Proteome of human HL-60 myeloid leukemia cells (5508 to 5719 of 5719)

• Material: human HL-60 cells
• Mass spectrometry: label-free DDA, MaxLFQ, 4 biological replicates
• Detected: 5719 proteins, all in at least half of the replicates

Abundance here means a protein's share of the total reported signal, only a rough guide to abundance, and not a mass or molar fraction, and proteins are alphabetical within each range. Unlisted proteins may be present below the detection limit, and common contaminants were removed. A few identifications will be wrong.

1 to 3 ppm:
• AACS – Acetoacetyl-CoA synthetase
• ABRAXAS1 – BRCA1-A complex subunit Abraxas 1
• ACD – Adrenocortical dysplasia protein homolog
• ACOT11 – Acyl-coenzyme A thioesterase 11
• ACSF2 – Medium-chain acyl-CoA ligase ACSF2, mitochondrial
• AGK – Acylglycerol kinase, mitochondrial
• AHCYL2 – Adenosylhomocysteinase 3
• ALDH1L2 – Mitochondrial 10-formyltetrahydrofolate dehydrogenase
• AMD1 – S-adenosylmethionine decarboxylase proenzyme
• ANAPC10 – Anaphase-promoting complex subunit 10
• ANGEL2 – Protein angel homolog 2
• ANKRD13D – Ankyrin repeat domain-containing protein 13D
• ANKRD39 – Ankyrin repeat domain-containing protein 39
• ANKRD46 – Ankyrin repeat domain-containing protein 46
• AP5B1 – AP-5 complex subunit beta-1
• ATG4C – Cysteine protease ATG4C
• BMP2K – BMP-2-inducible protein kinase
• BRF2 – Transcription factor IIIB 50 kDa subunit
• C2orf69 – Mitochondrial protein C2orf69
• CAAP1 – Caspase activity and apoptosis inhibitor 1
• CDC7 – Cell division cycle 7-related protein kinase
• CDK11A – Cyclin-dependent kinase 11A
• CDKN2C – Cyclin-dependent kinase 4 inhibitor C
• CERS4 – Ceramide synthase 4
• CLN5 – Bis(monoacylglycero)phosphate synthase CLN5
• COA1 – Cytochrome c oxidase assembly factor 1 homolog
• COMTD1 – Catechol O-methyltransferase domain-containing protein 1
• CTBS – Di-N-acetylchitobiase
• CYP51A1 – Lanosterol 14-alpha demethylase
• DDX60 – Probable ATP-dependent RNA helicase DDX60
• DEPTOR – DEP domain-containing mTOR-interacting protein
• DHRS9 – Dehydrogenase/reductase SDR family member 9
• DHX57 – Putative ATP-dependent RNA helicase DHX57
• DLGAP4 – Disks large-associated protein 4
• DNM1 – Dynamin-1
• DOCK10 – Dedicator of cytokinesis protein 10
• DVL3 – Segment polarity protein dishevelled homolog DVL-3
• EGFL7 – Epidermal growth factor-like protein 7
• EHHADH – Peroxisomal bifunctional enzyme
• ENGASE – Cytosolic endo-beta-N-acetylglucosaminidase
• FAM111A – Serine protease FAM111A
• FAM133B/FAM133A – Protein FAM133B
• FASTKD3 – FAST kinase domain-containing protein 3, mitochondrial
• FYB1 – FYN-binding protein 1
• GDPD1 – Lysophospholipase D GDPD1
• GEMIN7 – Gem-associated protein 7
• GGCX – Vitamin K-dependent gamma-carboxylase
• GNPTAB – N-acetylglucosamine-1-phosphotransferase subunits alpha/beta
• GPS2 – G protein pathway suppressor 2
• GSTM1 – Glutathione S-transferase Mu 1
• HDAC7 – Histone deacetylase 7
• HDAC8 – Histone deacetylase 8
• HENMT1 – Small RNA 2'-O-methyltransferase
• ICAM1 – Intercellular adhesion molecule 1
• IFI30 – Gamma-interferon-inducible lysosomal thiol reductase
• IGFBP7 – Insulin-like growth factor-binding protein 7
• IL2RG – Cytokine receptor common subunit gamma
• INPP4A – Inositol polyphosphate-4-phosphatase type I A
• INPP5A – Inositol polyphosphate-5-phosphatase A
• INPP5K – Inositol polyphosphate 5-phosphatase K
• IP6K1 – Inositol hexakisphosphate kinase 1
• ITFG2 – KICSTOR complex protein ITFG2
• JADE1 – Protein Jade-1
• KAT6A – Histone acetyltransferase KAT6A
• KDM5B – Lysine-specific demethylase 5B
• KDM6A/UTY – Lysine-specific demethylase 6A
• KPTN – KICSTOR complex protein kaptin
• KRIT1 – Krev interaction trapped protein 1
• LDLRAP1 – Low density lipoprotein receptor adapter protein 1
• LEPROTL1 – Leptin receptor overlapping transcript-like 1
• LGALS12 – Galectin-12
• LIN54 – Protein lin-54 homolog
• LIN9 – Protein lin-9 homolog
• LMBRD2 – G-protein coupled receptor-associated protein LMBRD2
• LPP – Lipoma-preferred partner
• LSM5 – U6 snRNA-associated Sm-like protein LSm5
• LZTR1 – Leucine-zipper-like transcriptional regulator 1
• MACO1 – Macoilin
• MAP1LC3B/MAP1LC3B2 – Microtubule-associated protein 1 light chain 3 beta
• MBP – Myelin basic protein
• MIEN1 – Migration and invasion enhancer 1
• MINPP1 – Multiple inositol polyphosphate phosphatase 1
• MPDU1 – Mannose-P-dolichol utilization defect 1 protein
• MPV17L2 – Mpv17-like protein 2
• MSL1 – Male-specific lethal 1 homolog
• MSL2 – E3 ubiquitin-protein ligase MSL2
• MTFMT – Methionyl-tRNA formyltransferase, mitochondrial
• MTFR2 – Mitochondrial fission regulator 2
• MTG2 – Mitochondrial ribosome-associated GTPase 2
• MTMR2 – Phosphatidylinositol-3,5-bisphosphate 3-phosphatase MTMR2
• MTMR3 – Phosphatidylinositol-3,5-bisphosphate 3-phosphatase MTMR3
• MTSS2 – Protein MTSS 2
• MYSM1 – Deubiquitinase MYSM1
• MZT1 – Mitotic-spindle organizing protein 1
• N4BP1 – NEDD4-binding protein 1
• NAB2 – NGFI-A-binding protein 2
• NANP – N-acylneuraminate-9-phosphatase
• NECTIN1 – Nectin-1
• NFIX – Nuclear factor 1 X-type
• NGRN – Neugrin
• NRDE2 – Nuclear exosome regulator NRDE2
• NRF1 – Nuclear respiratory factor 1
• NT5DC2 – 5'-nucleotidase domain-containing protein 2
• NUDT6 – Nucleoside diphosphate-linked moiety X motif 6
• ORAI1 – Calcium release-activated calcium channel protein 1
• OSBPL2 – Oxysterol-binding protein-related protein 2
• PACS1 – Phosphofurin acidic cluster sorting protein 1
• PAK4 – Serine/threonine-protein kinase PAK 4
• PAPOLG – Poly(A) polymerase gamma
• PEDS1 – Plasmanylethanolamine desaturase 1
• PHF21A – PHD finger protein 21A
• PIGX – GPI alpha-1,4-mannosyltransferase I, stabilizing subunit
• PKNOX1 – Homeobox protein PKNOX1
• PLAU – Urokinase-type plasminogen activator
• PLS1 – Plastin-1
• POLM – DNA-directed DNA/RNA polymerase mu
• POLR1H – DNA-directed RNA polymerase I subunit RPA12
• POLR2K – DNA-directed RNA polymerases I, II, and III subunit RPABC4
• PPCDC – Phosphopantothenoylcysteine decarboxylase
• PPFIBP1 – Liprin-beta-1
• PPP1R12C – Protein phosphatase 1 regulatory subunit 12C
• PPP2R2D – Serine/threonine-protein phosphatase 2A 55 kDa regulatory subunit B delta isoform
• PUDP – Pseudouridine-5'-phosphatase
• PURB – Transcriptional regulator protein Pur-beta
• RAB12 – Ras-related protein Rab-12
• RAB3A – Ras-related protein Rab-3A
• RAB4B – Ras-related protein Rab-4B
• RANGRF – Ran guanine nucleotide release factor
• RAPGEF6 – Rap guanine nucleotide exchange factor 6
• RAVER2 – Ribonucleoprotein PTB-binding 2
• RBBP9 – Serine hydrolase RBBP9
• RBL1 – Retinoblastoma-like protein 1
• RCCD1 – RCC1 domain-containing protein 1
• REEP6 – Receptor expression-enhancing protein 6
• RFXANK – DNA-binding protein RFXANK
• RIOK3 – Serine/threonine-protein kinase RIO3
• RNASE4 – Ribonuclease 4
• RNF7 – RING-box protein 2
• RPAIN – RPA-interacting protein
• RPS6KA5 – Ribosomal protein S6 kinase alpha-5
• SCNM1 – Sodium channel modifier 1
• SELENOK – Selenoprotein K
• SHTN1 – Shootin-1
• SIN3B – Paired amphipathic helix protein Sin3b
• SLC25A46 – Mitochondrial outer membrane protein SLC25A46
• SLC30A6 – Zinc transporter 6
• SLC35B1 – Solute carrier family 35 member B1
• SLC38A9 – Neutral amino acid transporter 9
• SMIM20 – Small integral membrane protein 20
• SMIM8 – Small integral membrane protein 8
• SOS1 – Son of sevenless homolog 1
• SPDL1 – Protein Spindly
• SRXN1 – Sulfiredoxin-1
• SSBP4 – Single-stranded DNA-binding protein 4
• STARD3 – StAR-related lipid transfer protein 3
• SULT1A1/SULT1A2 – Sulfotransferase 1A1
• SUMF1 – Formylglycine-generating enzyme
• SYNJ2 – Synaptojanin-2
• TARS3 – Threonine--tRNA ligase 2, cytoplasmic
• TASOR2 – Protein TASOR 2
• TCEANC2 – Transcription elongation factor A N-terminal and central domain-containing protein 2
• TCF12 – Transcription factor 12
• TCP11L1 – T-complex protein 11-like protein 1
• TFR2 – Transferrin receptor protein 2
• THEMIS2 – Protein THEMIS2
• TIFA – TRAF-interacting protein with FHA domain-containing protein A
• TIGAR – Fructose-2,6-bisphosphatase TIGAR
• TIMP1 – Metalloproteinase inhibitor 1
• TLE4 – Transducin-like enhancer protein 4
• TMC6 – Transmembrane channel-like protein 6
• TMEM120A – Transmembrane protein 120A
• TMEM50B – Transmembrane protein 50B
• TPRG1L – Tumor protein p63-regulated gene 1-like protein
• TRAPPC6A – Trafficking protein particle complex subunit 6A
• TRAPPC6B – Trafficking protein particle complex subunit 6B
• TRIM22 – E3 ubiquitin-protein ligase TRIM22
• TRIP10 – Cdc42-interacting protein 4
• TRPT1 – tRNA 2'-phosphotransferase 1
• UBE2F – NEDD8-conjugating enzyme UBE2F
• UEVLD – Ubiquitin-conjugating enzyme E2 variant 3
• UPRT – Uracil phosphoribosyltransferase homolog
• VHL – von Hippel-Lindau disease tumor suppressor
• VMA12 – Vacuolar ATPase assembly protein VMA12
• XIAP – E3 ubiquitin-protein ligase XIAP
• XRCC3 – DNA repair protein XRCC3
• YPEL5 – Protein yippee-like 5
• ZBTB7B – Zinc finger and BTB domain-containing protein 7B
• ZDHHC2 – Palmitoyltransferase ZDHHC2
• ZFAND2B – AN1-type zinc finger protein 2B
• ZNF414 – Zinc finger protein 414
• ZNF579 – Zinc finger protein 579
• ZNF629 – Zinc finger protein 629
• ZNF668 – Zinc finger protein 668
• ZNF691 – Zinc finger protein 691
• ZZZ3 – ZZ-type zinc finger-containing protein 3

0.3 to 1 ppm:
• ANKLE1 – Ankyrin repeat and LEM domain-containing protein 1
• ASPM – Abnormal spindle-like microcephaly-associated protein
• ATG12 – Ubiquitin-like protein ATG12
• BRF1 – Transcription factor IIIB 90 kDa subunit
• CNOT6 – CCR4-NOT transcription complex subunit 6
• CSNK1G1 – Casein kinase I isoform gamma-1
• DTX2 – Probable E3 ubiquitin-protein ligase DTX2
• ECE1 – Endothelin-converting enzyme 1
• FAS – Tumor necrosis factor receptor superfamily member 6
• GOSR2 – Golgi SNAP receptor complex member 2
• GPSM3 – G-protein-signaling modulator 3
• LRR1 – Leucine-rich repeat protein 1
• NF1 – Neurofibromin
• TFPT – TCF3 fusion partner
• TMEM50A – Transmembrane protein 50A
• TMLHE – Trimethyllysine dioxygenase, mitochondrial
• VCPKMT – Protein N-lysine methyltransferase METTL21D